**Protein composition of gradient-purified human cytomegalovirus AD169 virions released from human MRC5 fibroblasts (rows 1–276 of 2763)**

Human cytomegalovirus (strain AD169) was grown in MRC5 fetal lung fibroblasts kept in serum-free medium. Virions released into the culture supernatant were pelleted through a sorbitol cushion and purified on two successive sodium tartrate–glycerol gradients, which separate infectious virions from non-infectious enveloped particles and dense bodies. These virions were not treated with proteinase K, so host proteins attached to the outside of the envelope are retained along with those packaged inside.

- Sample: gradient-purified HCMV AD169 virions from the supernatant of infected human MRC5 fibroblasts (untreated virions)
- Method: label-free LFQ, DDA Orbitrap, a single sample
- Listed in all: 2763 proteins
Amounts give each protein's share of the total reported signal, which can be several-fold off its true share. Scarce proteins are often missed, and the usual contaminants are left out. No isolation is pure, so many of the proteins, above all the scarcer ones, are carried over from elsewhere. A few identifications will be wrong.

| Gene name | Description | Matched species | Amount (ppm) | Known location |
| --- | --- | --- | --- | --- |
| UL83 | 65 kDa phosphoprotein | Human cytomegalovirus | 79000 | virion tegument and host nucleus |
| MCP | Major capsid protein | Human cytomegalovirus | 70000 | virion and host nucleus |
| ACTB | Actin, cytoplasmic 1 | Homo sapiens | 61000 | cytoplasm and cytoskeleton |
| UL32 | Large structural phosphoprotein | Human cytomegalovirus | 57000 | virion tegument and host cytoplasm |
| UL48 | Large tegument protein deneddylase | Human cytomegalovirus | 23000 | virion tegument and host cytoplasm |
| UL25 | Phosphoprotein 85 | Human cytomegalovirus | 19000 | virion tegument and host cytoplasm |
| UL82 | Protein pp71 | Human cytomegalovirus | 18000 | virion tegument and host nucleus |
| ANXA2 | Annexin A2 | Homo sapiens | 16000 | secreted and extracellular space |
| TUBB | Tubulin beta chain | Homo sapiens | 16000 | cytoplasm and cytoskeleton |
| PKM | Pyruvate kinase PKM | Homo sapiens | 15000 | cytoplasm and nucleus |
| UL47 | Inner tegument protein | Human cytomegalovirus | 12000 | virion tegument and host cytoplasm |
| GAPDH | Glyceraldehyde-3-phosphate dehydrogenase | Homo sapiens | 11000 | cytoplasm and cytosol |
| TUBA1B | Tubulin alpha-1B chain | Homo sapiens | 9900 | cytoplasm and cytoskeleton |
| FLNA | Filamin-A | Homo sapiens | 9800 | cytoplasm and cell cortex |
| SCP | Small capsomere-interacting protein | Human cytomegalovirus | 9000 | virion and host nucleus |
| gB | Envelope glycoprotein B | Human cytomegalovirus | 9000 | virion membrane and host cell membrane |
| EEF1A1 | Elongation factor 1-alpha 1 | Homo sapiens | 8900 | cytoplasm and nucleus |
| TRX2 | Triplex capsid protein 2 | Human cytomegalovirus | 8700 | virion and host nucleus |
| ANPEP | Aminopeptidase N | Homo sapiens | 8100 | cell membrane |
| RIR1 | Ribonucleoside-diphosphate reductase large subunit-like protein | Human cytomegalovirus | 7500 | virion and host cytoplasm |
| CLTC | Clathrin heavy chain 1 | Homo sapiens | 7100 | cytoplasmic vesicle membrane and membrane |
| IQGAP1 | Ras GTPase-activating-like protein IQGAP1 | Homo sapiens | 7000 | cell membrane and nucleus |
| ACTN4 | Alpha-actinin-4 | Homo sapiens | 6900 | nucleus and cytoplasm |
| VIM | Vimentin | Homo sapiens | 6200 | cytoplasm and cytoskeleton |
| EEF2 | Elongation factor 2 | Homo sapiens | 5900 | cytoplasm and nucleus |
| TRX1 | Triplex capsid protein 1 | Human cytomegalovirus | 5200 | virion and host nucleus |
| LGALS1 | Galectin-1 | Homo sapiens | 5100 | secreted and extracellular space |
| ANXA5 | Annexin A5 | Homo sapiens | 5100 |  |
| DYNC1H1 | Cytoplasmic dynein 1 heavy chain 1 | Homo sapiens | 4700 | cytoplasm and cytoskeleton |
| UL88 | Protein UL88 | Human cytomegalovirus | 4400 | virion and virion tegument |
| HSPA8 | Heat shock cognate 71 kDa protein | Homo sapiens | 4300 | cytoplasm and melanosome |
| ANXA1 | Annexin A1 | Homo sapiens | 4100 | nucleus and cytoplasm |
| MYL6 | Myosin light polypeptide 6 | Homo sapiens | 4100 |  |
| UL94 | Cytoplasmic envelopment protein 2 | Human cytomegalovirus | 4000 | virion tegument and host cytoplasm |
| ATP5F1B | ATP synthase F(1) complex subunit beta, mitochondrial | Homo sapiens | 3900 | mitochondrion |
| MYO1C | Unconventional myosin-Ic | Homo sapiens | 3900 | cytoplasm and nucleus |
| UL35 | Protein UL35 | Human cytomegalovirus | 3800 | virion tegument and host nucleus |
| ANXA6 | Annexin A6 | Homo sapiens | 3700 | cytoplasm and melanosome |
| DPYSL2 | Dihydropyrimidinase-related protein 2 | Homo sapiens | 3600 | cytoplasm and cytosol |
| LDHA | L-lactate dehydrogenase A chain | Homo sapiens | 3600 | cytoplasm |
| ENO1 | Alpha-enolase | Homo sapiens | 3600 | cytoplasm and cell membrane |
| CFL1 | Cofilin-1 | Homo sapiens | 3400 | nucleus and cytoplasm |
| EHD2 | EH domain-containing protein 2 | Homo sapiens | 3200 | cell membrane and membrane |
| RUVBL1 | RuvB-like 1 | Homo sapiens | 3200 | nucleus and nucleoplasm |
| MFGE8 | Lactadherin | Homo sapiens | 3100 | membrane and secreted |
| gM | Envelope glycoprotein M | Human cytomegalovirus | 3100 | virion membrane and host Golgi apparatus |
| VCL | Vinculin | Homo sapiens | 3100 | cell membrane and cell junction |
| MYOF | Myoferlin | Homo sapiens | 3000 | cell membrane and nucleus |
| FASN | Fatty acid synthase | Homo sapiens | 2900 | cytoplasm and melanosome |
| ALDOA | Fructose-bisphosphate aldolase A | Homo sapiens | 2800 | cytoplasm and myofibril |
| FLNC | Filamin-C | Homo sapiens | 2800 | cytoplasm and membrane |
| ACTN1 | Alpha-actinin-1 | Homo sapiens | 2800 | cytoplasm and cytoskeleton |
| gH | Envelope glycoprotein H | Human cytomegalovirus | 2700 | virion membrane and host cell membrane |
| HSPA5 | Endoplasmic reticulum chaperone BiP | Homo sapiens | 2600 | endoplasmic reticulum and melanosome |
| PLEC | Plectin | Homo sapiens | 2600 | cytoplasm and cytoskeleton |
| TLN1 | Talin-1 | Homo sapiens | 2600 | cell projection and ruffle membrane |
| VCP | Transitional endoplasmic reticulum ATPase | Homo sapiens | 2600 | cytoplasm and cytosol |
| HSP90AA1 | Heat shock protein HSP 90-alpha | Homo sapiens | 2500 | nucleus and cytoplasm |
| MSN | Moesin | Homo sapiens | 2500 | cell membrane and cytoplasm |
| ARF1 | ADP-ribosylation factor 1 | Homo sapiens | 2500 | Golgi and synapse |
| ATP1A1 | Sodium/potassium-transporting ATPase subunit alpha-1 | Homo sapiens | 2300 | cell membrane and basolateral cell membrane |
| PPIA | Peptidyl-prolyl cis-trans isomerase A | Homo sapiens | 2200 | cytoplasm and secreted |
| VAT1 | Synaptic vesicle membrane protein VAT-1 homolog | Homo sapiens | 2200 | cytoplasm and mitochondrion |
| YWHAE | 14-3-3 protein epsilon | Homo sapiens | 2200 | nucleus and cytoplasm |
| TUBB6 | Tubulin beta-6 chain | Homo sapiens | 2200 | cytoplasm and cytoskeleton |
| YWHAZ | 14-3-3 protein zeta/delta | Homo sapiens | 2200 | cytoplasm and melanosome |
| P4HB | Protein disulfide-isomerase | Homo sapiens | 2200 | endoplasmic reticulum and melanosome |
| HSPD1 | 60 kDa heat shock protein, mitochondrial | Homo sapiens | 2100 | mitochondrion |
| GNB1 | Guanine nucleotide-binding protein G(I)/G(S)/G(T) subunit beta-1 | Homo sapiens | 2100 |  |
| MVP | Major vault protein | Homo sapiens | 2100 | cytoplasm and nucleus |
| MME | Neprilysin | Homo sapiens | 2100 | cell membrane |
| TUBB4B | Tubulin beta-4B chain | Homo sapiens | 2100 | cytoplasm and cytoskeleton |
| HSP90B1 | Endoplasmin | Homo sapiens | 2100 | endoplasmic reticulum and sarcoplasmic reticulum lumen |
| PDIA3 | Protein disulfide-isomerase A3 | Homo sapiens | 2000 | endoplasmic reticulum and melanosome |
| SERPINH1 | Serpin H1 | Homo sapiens | 1900 | endoplasmic reticulum |
| CAV1 | Caveolin-1 | Homo sapiens | 1900 | Golgi and cell membrane |
| ATP5F1A | ATP synthase F(1) complex subunit alpha, mitochondrial | Homo sapiens | 1900 | mitochondrion and cell membrane |
| CKAP4 | Cytoskeleton-associated protein 4 | Homo sapiens | 1900 | endoplasmic reticulum and cell membrane |
| RPN2 | Dolichyl-diphosphooligosaccharide--protein glycosyltransferase subunit 2 | Homo sapiens | 1800 | endoplasmic reticulum |
| UL97 | Serine/threonine protein kinase UL97 | Human cytomegalovirus | 1800 | virion |
| IRS1 | Protein IRS1 | Human cytomegalovirus | 1700 | virion and host cytoplasm |
| GNAI2 | Guanine nucleotide-binding protein G(i) subunit alpha-2 | Homo sapiens | 1700 | cytoplasm and cytoskeleton |
| S100A6 | Protein S100-A6 | Homo sapiens | 1700 | nucleus and cytoplasm |
| PGK1 | Phosphoglycerate kinase 1 | Homo sapiens | 1700 | cytoplasm and cytosol |
| PRDX6 | Peroxiredoxin-6 | Homo sapiens | 1600 | cytoplasm and lysosome |
| SEPTIN2 | Septin-2 | Homo sapiens | 1600 | cytoplasm and cytoskeleton |
| TKT | Transketolase | Homo sapiens | 1600 |  |
| S100A10 | Protein S100-A10 | Homo sapiens | 1600 |  |
| RPN1 | Dolichyl-diphosphooligosaccharide--protein glycosyltransferase subunit 1 | Homo sapiens | 1600 | endoplasmic reticulum and melanosome |
| CVC2 | Capsid vertex component 2 | Human cytomegalovirus | 1600 | virion and host nucleus |
| TUBB2A | Tubulin beta-2A chain | Homo sapiens | 1600 | cytoplasm and cytoskeleton |
| SEPTIN7 | Septin-7 | Homo sapiens | 1500 | cytoplasm and chromosome |
| MYL12A | Myosin regulatory light chain 12A | Homo sapiens | 1500 |  |
| EHD1 | EH domain-containing protein 1 | Homo sapiens | 1500 | recycling endosome membrane and early endosome membrane |
| S100A11 | Protein S100-A11 | Homo sapiens | 1500 | cytoplasm and nucleus |
| MX1 | Interferon-induced GTP-binding protein Mx1 | Homo sapiens | 1500 | cytoplasm and endoplasmic reticulum |
| CALR | Calreticulin | Homo sapiens | 1500 | endoplasmic reticulum and cytoplasm |
| CAVIN1 | Caveolae-associated protein 1 | Homo sapiens | 1500 | membrane and caveola |
| NIBAN2 | Protein Niban 2 | Homo sapiens | 1500 | cytoplasm and cytosol |
| PGAM1 | Phosphoglycerate mutase 1 | Homo sapiens | 1400 |  |
| ATP2B4 | Plasma membrane calcium-transporting ATPase 4 | Homo sapiens | 1400 | cell membrane and cell projection |
| CYB5R3 | NADH-cytochrome b5 reductase 3 | Homo sapiens | 1400 | endoplasmic reticulum and mitochondrion |
| RNH1 | Ribonuclease inhibitor | Homo sapiens | 1400 | cytoplasm and nucleus |
| WDR1 | WD repeat-containing protein 1 | Homo sapiens | 1400 | cytoplasm and cytoskeleton |
| MYH10 | Myosin-10 | Homo sapiens | 1400 | cell projection and lamellipodium |
| UL132 | Envelope glycoprotein UL132 | Human cytomegalovirus | 1400 | virion membrane |
| RAP1B | Ras-related protein Rap-1b | Homo sapiens | 1400 | cell membrane and cytoplasm |
| GDI2 | Rab GDP dissociation inhibitor beta | Homo sapiens | 1400 | cytoplasm and membrane |
| MYO1B | Unconventional myosin-Ib | Homo sapiens | 1400 |  |
| TRS1 | Protein HHLF1 | Human cytomegalovirus | 1300 | virion and host cytoplasm |
| ACTR3 | Actin-related protein 3 | Homo sapiens | 1300 | cytoplasm and cytoskeleton |
| HADHA | Trifunctional enzyme subunit alpha, mitochondrial | Homo sapiens | 1300 | mitochondrion |
| KPNB1 | Importin subunit beta-1 | Homo sapiens | 1300 | cytoplasm and nucleus |
| DPP4 | Dipeptidyl peptidase 4 | Homo sapiens | 1300 | secreted and cell membrane |
| ITGB1 | Integrin beta-1 | Homo sapiens | 1300 | cell membrane and cell projection |
| B2M | Beta-2-microglobulin | Homo sapiens | 1300 | secreted and cell surface |
| CLIC1 | Chloride intracellular channel protein 1 | Homo sapiens | 1300 | nucleus and cytoplasm |
| ADH1B | All-trans-retinol dehydrogenase [NAD(+)] ADH1B | Homo sapiens | 1300 | cytoplasm |
| CCT2 | T-complex protein 1 subunit beta | Homo sapiens | 1200 | cytoplasm |
| UL26 | Tegument protein UL26 | Human cytomegalovirus | 1200 | virion tegument and host nucleus |
| GANAB | Neutral alpha-glucosidase AB | Homo sapiens | 1200 | endoplasmic reticulum and Golgi |
| P16808 | Protein IRL10 | Human cytomegalovirus | 1200 | virion membrane |
| EIF4A1 | Eukaryotic initiation factor 4A-I | Homo sapiens | 1200 | cytoplasm and perinuclear region |
| RTN4 | Reticulon-4 | Homo sapiens | 1200 | endoplasmic reticulum and cell membrane |
| gN | Envelope glycoprotein N | Human cytomegalovirus | 1200 | virion membrane and host membrane |
| UBA1 | Ubiquitin-like modifier-activating enzyme 1 | Homo sapiens | 1200 | cytoplasm and mitochondrion |
| LDHB | L-lactate dehydrogenase B chain | Homo sapiens | 1200 | cytoplasm and mitochondrion |
| AHNAK | Neuroblast differentiation-associated protein AHNAK | Homo sapiens | 1200 | nucleus |
| NT5E | 5'-nucleotidase | Homo sapiens | 1200 | cell membrane |
| THY1 | Thy-1 membrane glycoprotein | Homo sapiens | 1200 | cell membrane |
| CD44 | CD44 antigen | Homo sapiens | 1200 | cell membrane and cell projection |
| STAT1 | Signal transducer and activator of transcription 1-alpha/beta | Homo sapiens | 1200 | cytoplasm and nucleus |
| CLIC4 | Chloride intracellular channel protein 4 | Homo sapiens | 1200 | cytoplasm and cytoskeleton |
| SPTAN1 | Spectrin alpha chain, non-erythrocytic 1 | Homo sapiens | 1100 | cytoplasm and cytoskeleton |
| HSPA9 | Stress-70 protein, mitochondrial | Homo sapiens | 1100 | mitochondrion and nucleus |
| TAGLN2 | Transgelin-2 | Homo sapiens | 1100 |  |
| UL44 | DNA polymerase processivity factor | Human cytomegalovirus | 1100 | virion and host nucleus |
| CALU | Calumenin | Homo sapiens | 1100 | endoplasmic reticulum and Golgi |
| UL71 | Tegument protein UL51 homolog | Human cytomegalovirus | 1100 | virion tegument and host cytoplasm |
| ALDH1A1 | Aldehyde dehydrogenase 1A1 | Homo sapiens | 1100 | cytoplasm and cytosol |
| UL80 | Capsid scaffolding protein | Human cytomegalovirus | 1100 | host cytoplasm and host nucleus |
| CANX | Calnexin | Homo sapiens | 1100 | endoplasmic reticulum and mitochondrion |
| TPM4 | Tropomyosin alpha-4 chain | Homo sapiens | 1100 | cytoplasm and cytoskeleton |
| PPP2R1A | Serine/threonine-protein phosphatase 2A 65 kDa regulatory subunit A alpha isoform | Homo sapiens | 1100 | cytoplasm and nucleus |
| NME2 | Nucleoside diphosphate kinase B | Homo sapiens | 1000 | cytoplasm and cell projection |
| PPP1CB | Serine/threonine-protein phosphatase PP1-beta catalytic subunit | Homo sapiens | 1000 | cytoplasm and nucleus |
| LRP1 | Prolow-density lipoprotein receptor-related protein 1 | Homo sapiens | 1000 | cell membrane and membrane |
| DDX3X | ATP-dependent RNA helicase DDX3X | Homo sapiens | 1000 | cell membrane and nucleus |
| SPTBN1 | Spectrin beta chain, non-erythrocytic 1 | Homo sapiens | 1000 | cytoplasm and cytoskeleton |
| GSTP1 | Glutathione S-transferase P | Homo sapiens | 990 | cytoplasm and mitochondrion |
| HSP90AB1 | Heat shock protein HSP 90-beta | Homo sapiens | 980 | cytoplasm and melanosome |
| CCT5 | T-complex protein 1 subunit epsilon | Homo sapiens | 970 | cytoplasm and cytoskeleton |
| PRDX1 | Peroxiredoxin-1 | Homo sapiens | 930 | cytoplasm and melanosome |
| COL6A3 | Collagen alpha-3(VI) chain | Homo sapiens | 930 | secreted and extracellular space |
| RPLP0 | Large ribosomal subunit protein uL10 | Homo sapiens | 920 | nucleus and cytoplasm |
| FSCN1 | Fascin | Homo sapiens | 910 | cytoplasm and cytosol |
| PHB1 | Prohibitin 1 | Homo sapiens | 900 | mitochondrion and nucleus |
| HSPB1 | Heat shock protein beta-1 | Homo sapiens | 900 | cytoplasm and nucleus |
| UL43 | Tegument protein UL43 | Human cytomegalovirus | 890 | virion tegument |
| PHGDH | D-3-phosphoglycerate dehydrogenase | Homo sapiens | 890 |  |
| MDH2 | Malate dehydrogenase, mitochondrial | Homo sapiens | 890 | mitochondrion |
| STOM | Stomatin | Homo sapiens | 890 | cell membrane and cytoplasm |
| UL99 | Cytoplasmic envelopment protein 3 | Human cytomegalovirus | 880 | virion tegument and virion membrane |
| CDC42 | Cell division control protein 42 homolog | Homo sapiens | 880 | cell membrane and cytoplasm |
| SEPTIN11 | Septin-11 | Homo sapiens | 860 | cytoplasm and cytoskeleton |
| ACLY | ATP-citrate synthase | Homo sapiens | 840 | cytoplasm and cytosol |
| CD81 | CD81 antigen | Homo sapiens | 840 | cell membrane and basolateral cell membrane |
| ARPC2 | Actin-related protein 2/3 complex subunit 2 | Homo sapiens | 830 | cytoplasm and cytoskeleton |
| HLA-A | HLA class I histocompatibility antigen, A alpha chain | Homo sapiens | 830 | cell membrane and endoplasmic reticulum |
| TCP1 | T-complex protein 1 subunit alpha | Homo sapiens | 830 | cytoplasm and cytosol |
| AP2A1 | AP-2 complex subunit alpha-1 | Homo sapiens | 820 | cell membrane and membrane |
| COPA | Coatomer subunit alpha | Homo sapiens | 820 | cytoplasm and Golgi |
| ACTR1A | Alpha-centractin | Homo sapiens | 820 | cytoplasm and cytoskeleton |
| SLC25A6 | ADP/ATP translocase 3 | Homo sapiens | 810 | mitochondrion and membrane |
| RPL3 | Large ribosomal subunit protein uL3 | Homo sapiens | 800 | nucleus and nucleolus |
| RPL7 | Large ribosomal subunit protein uL30 | Homo sapiens | 800 | cytoplasm |
| CORO1C | Coronin-1C | Homo sapiens | 790 | cell membrane and cell projection |
| GNB2 | Guanine nucleotide-binding protein G(I)/G(S)/G(T) subunit beta-2 | Homo sapiens | 780 | cytoplasm and perinuclear region |
| SND1 | Staphylococcal nuclease domain-containing protein 1 | Homo sapiens | 780 | cytoplasm and nucleus |
| DDOST | Dolichyl-diphosphooligosaccharide--protein glycosyltransferase 48 kDa subunit | Homo sapiens | 770 | endoplasmic reticulum |
| TRIP6 | Thyroid receptor-interacting protein 6 | Homo sapiens | 750 | cytoplasm and cytoskeleton |
| gL | Envelope glycoprotein L | Human cytomegalovirus | 750 | virion membrane and host cell membrane |
| AARS1 | Alanine--tRNA ligase, cytoplasmic | Homo sapiens | 740 | cytoplasm and nucleus |
| BASP1 | Brain acid soluble protein 1 | Homo sapiens | 740 | cell membrane and cell projection |
| S100A4 | Protein S100-A4 | Homo sapiens | 740 | secreted and nucleus |
| AP2B1 | AP-2 complex subunit beta | Homo sapiens | 730 | cell membrane and membrane |
| CCT6A | T-complex protein 1 subunit zeta | Homo sapiens | 730 | cytoplasm |
| DPYSL3 | Dihydropyrimidinase-related protein 3 | Homo sapiens | 730 | cytoplasm and cell projection |
| CAPN2 | Calpain-2 catalytic subunit | Homo sapiens | 730 | cytoplasm and cell membrane |
| CCT3 | T-complex protein 1 subunit gamma | Homo sapiens | 720 | cytoplasm |
| RAB5C | Ras-related protein Rab-5C | Homo sapiens | 710 | cell membrane and early endosome membrane |
| RPLP2 | Large ribosomal subunit protein P2 | Homo sapiens | 710 |  |
| COMT | Catechol O-methyltransferase | Homo sapiens | 710 | cytoplasm and cell membrane |
| YWHAQ | 14-3-3 protein theta | Homo sapiens | 700 | cytoplasm |
| CAND1 | Cullin-associated NEDD8-dissociated protein 1 | Homo sapiens | 700 | cytoplasm and nucleus |
| GSTM3 | Glutathione S-transferase Mu 3 | Homo sapiens | 700 | cytoplasm |
| TPI1 | Triosephosphate isomerase | Homo sapiens | 690 | cytoplasm |
| RAB10 | Ras-related protein Rab-10 | Homo sapiens | 690 | cytoplasmic vesicle membrane and Golgi |
| UL33 | G-protein coupled receptor homolog UL33 | Human cytomegalovirus | 680 | virion and host cell membrane |
| PGRMC1 | Membrane-associated progesterone receptor component 1 | Homo sapiens | 680 | microsome membrane and smooth endoplasmic reticulum membrane |
| EEF1G | Elongation factor 1-gamma | Homo sapiens | 680 |  |
| EIF5A | Eukaryotic translation initiation factor 5A-1 | Homo sapiens | 680 | cytoplasm and nucleus |
| VDAC1 | Non-selective voltage-gated ion channel VDAC1 | Homo sapiens | 670 | mitochondrion and cell membrane |
| PRDX5 | Peroxiredoxin-5, mitochondrial | Homo sapiens | 670 | mitochondrion and cytoplasm |
| RPS3 | Small ribosomal subunit protein uS3 | Homo sapiens | 670 | cytoplasm and nucleus |
| YWHAB | 14-3-3 protein beta/alpha | Homo sapiens | 670 | cytoplasm and melanosome |
| UCHL1 | Ubiquitin carboxyl-terminal hydrolase isozyme L1 | Homo sapiens | 660 | cytoplasm and endoplasmic reticulum |
| NNMT | Nicotinamide N-methyltransferase | Homo sapiens | 660 | cytoplasm |
| TMEM43 | Transmembrane protein 43 | Homo sapiens | 650 | endoplasmic reticulum and nucleus |
| BBS9 | Protein PTHB1 | Homo sapiens | 650 | cytoplasm and cytoskeleton |
| CCT4 | T-complex protein 1 subunit delta | Homo sapiens | 650 | cytoplasm and melanosome |
| TUBB8 | Tubulin beta-8 chain | Homo sapiens | 650 | cytoplasm and cytoskeleton |
| ATP6V1A | V-type proton ATPase catalytic subunit A | Homo sapiens | 630 | cytoplasm and cytosol |
| RPLP1 | Large ribosomal subunit protein P1 | Homo sapiens | 630 |  |
| ESYT1 | Extended synaptotagmin-1 | Homo sapiens | 630 | endoplasmic reticulum and cell membrane |
| GNG12 | Guanine nucleotide-binding protein G(I)/G(S)/G(O) subunit gamma-12 | Homo sapiens | 620 | cell membrane |
| TFRC | Transferrin receptor protein 1 | Homo sapiens | 620 | cell membrane and melanosome |
| DSTN | Destrin | Homo sapiens | 620 |  |
| ADH5 | Alcohol dehydrogenase class-3 | Homo sapiens | 620 | cytoplasm |
| CCT8 | T-complex protein 1 subunit theta | Homo sapiens | 600 | cytoplasm and cytoskeleton |
| UL24 | Protein UL24 | Human cytomegalovirus | 600 | virion tegument |
| RPL4 | Large ribosomal subunit protein uL4 | Homo sapiens | 600 | cytoplasm |
| NPEPPS | Puromycin-sensitive aminopeptidase | Homo sapiens | 600 | cytoplasm and cytosol |
| EPRS1 | Bifunctional glutamate/proline--tRNA ligase | Homo sapiens | 600 | cytoplasm and cytosol |
| FAP | Prolyl endopeptidase FAP | Homo sapiens | 590 | cell surface and cell membrane |
| AP3B1 | AP-3 complex subunit beta-1 | Homo sapiens | 580 | cytoplasmic vesicle and clathrin-coated vesicle membrane |
| CAPZA2 | F-actin-capping protein subunit alpha-2 | Homo sapiens | 570 |  |
| ACAT2 | Acetyl-CoA acetyltransferase, cytosolic | Homo sapiens | 570 | cytoplasm and cytosol |
| LAMP1 | Lysosome-associated membrane glycoprotein 1 | Homo sapiens | 570 | lysosome and endosome membrane |
| CAPZB | F-actin-capping protein subunit beta | Homo sapiens | 570 | cytoplasm and cytoskeleton |
| TUBA1C | Tubulin alpha-1C chain | Homo sapiens | 560 | cytoplasm and cytoskeleton |
| CNP | 2',3'-cyclic-nucleotide 3'-phosphodiesterase | Homo sapiens | 560 | membrane and melanosome |
| COPG1 | Coatomer subunit gamma-1 | Homo sapiens | 560 | cytoplasm and Golgi |
| RPSA | Small ribosomal subunit protein uS2 | Homo sapiens | 560 | cell membrane and cytoplasm |
| RAB1B | Ras-related protein Rab-1B | Homo sapiens | 560 | cytoplasm and membrane |
| UGDH | UDP-glucose 6-dehydrogenase | Homo sapiens | 560 |  |
| CCT7 | T-complex protein 1 subunit eta | Homo sapiens | 550 | cytoplasm |
| VDAC2 | Non-selective voltage-gated ion channel VDAC2 | Homo sapiens | 550 | mitochondrion and membrane |
| CAP1 | Adenylyl cyclase-associated protein 1 | Homo sapiens | 550 | cell membrane |
| RPS13 | Small ribosomal subunit protein uS15 | Homo sapiens | 550 | cytoplasm and nucleus |
| TUFM | Elongation factor Tu, mitochondrial | Homo sapiens | 550 | mitochondrion |
| PYGB | Glycogen phosphorylase, brain form | Homo sapiens | 540 |  |
| SLC3A2 | Amino acid transporter heavy chain SLC3A2 | Homo sapiens | 530 | apical cell membrane and cell membrane |
| SLC25A3 | Solute carrier family 25 member 3 | Homo sapiens | 530 | mitochondrion |
| PSAT1 | Phosphoserine aminotransferase | Homo sapiens | 530 |  |
| RRAS | Ras-related protein R-Ras | Homo sapiens | 530 | cell membrane |
| TXN | Thioredoxin | Homo sapiens | 530 | nucleus and cytoplasm |
| COPB2 | Coatomer subunit beta' | Homo sapiens | 530 | cytoplasm and cytosol |
| MARCKS | Myristoylated alanine-rich C-kinase substrate | Homo sapiens | 520 | cell membrane and cytoplasm |
| ATL3 | Atlastin-3 | Homo sapiens | 520 | endoplasmic reticulum |
| ATP6V1B2 | V-type proton ATPase subunit B, brain isoform | Homo sapiens | 520 | apical cell membrane and melanosome |
| PRDX2 | Peroxiredoxin-2 | Homo sapiens | 510 | cytoplasm |
| UL103 | Cytoplasmic envelopment protein 1 | Human cytomegalovirus | 510 | virion and virion tegument |
| RACK1 | Small ribosomal subunit protein RACK1 | Homo sapiens | 510 | cell membrane and cytoplasm |
| AHCY | Adenosylhomocysteinase | Homo sapiens | 510 | cytoplasm and melanosome |
| CVC1 | Capsid vertex component 1 | Human cytomegalovirus | 500 | virion and host nucleus |
| CAMK2D | Calcium/calmodulin-dependent protein kinase type II subunit delta | Homo sapiens | 500 | cell membrane and sarcolemma |
| G6PD | Glucose-6-phosphate 1-dehydrogenase | Homo sapiens | 500 | cytoplasm and cytosol |
| UL104 | Portal protein | Human cytomegalovirus | 500 | virion and host nucleus |
| GCN1 | Stalled ribosome sensor GCN1 | Homo sapiens | 500 | cytoplasm |
| FERMT2 | Fermitin family homolog 2 | Homo sapiens | 490 | cytoplasm and cell cortex |
| HSPA4 | Heat shock 70 kDa protein 4 | Homo sapiens | 490 | cytoplasm |
| SEC23A | Protein transport protein Sec23A | Homo sapiens | 480 | cytoplasmic vesicle and copii-coated vesicle membrane |
| RPS27A | Ubiquitin-ribosomal protein eS31 fusion protein | Homo sapiens | 480 | cytoplasm and nucleus |
| TUBB3 | Tubulin beta-3 chain | Homo sapiens | 480 | cytoplasm and cytoskeleton |
| RPL22 | Large ribosomal subunit protein eL22 | Homo sapiens | 470 | cytoplasm |
| RPS2 | Small ribosomal subunit protein uS5 | Homo sapiens | 470 | cytoplasm and nucleus |
| HYOU1 | Hypoxia up-regulated protein 1 | Homo sapiens | 470 | endoplasmic reticulum |
| US27 | G-protein coupled receptor homolog US27 | Human cytomegalovirus | 470 | virion and host cell membrane |
| PGD | 6-phosphogluconate dehydrogenase, decarboxylating | Homo sapiens | 470 | cytoplasm |
| SCARB2 | Lysosome membrane protein 2 | Homo sapiens | 460 | lysosome |
| YWHAG | 14-3-3 protein gamma | Homo sapiens | 460 | cytoplasm and cytosol |
| PEBP1 | Phosphatidylethanolamine-binding protein 1 | Homo sapiens | 460 | cytoplasm |
| IPO5 | Importin-5 | Homo sapiens | 450 | cytoplasm and nucleus |
| RAC1 | Ras-related C3 botulinum toxin substrate 1 | Homo sapiens | 450 | cell membrane and melanosome |
| PDIA6 | Protein disulfide-isomerase A6 | Homo sapiens | 450 | endoplasmic reticulum and cell membrane |

The most abundant viral proteins are the tegument phosphoprotein pp65 (UL83), the major capsid protein and the large tegument protein pp150 (UL32), followed by other tegument and capsid components and envelope glycoproteins B and M. Host proteins are prominent too, notably cytoskeletal actin, tubulin and filamin, glycolytic enzymes, and several annexins together with lactadherin (MFGE8), a protein typical of extracellular vesicles. Some host signal may come from cellular vesicles of similar density that co-purify with the virions, or from proteins bound to the envelope surface.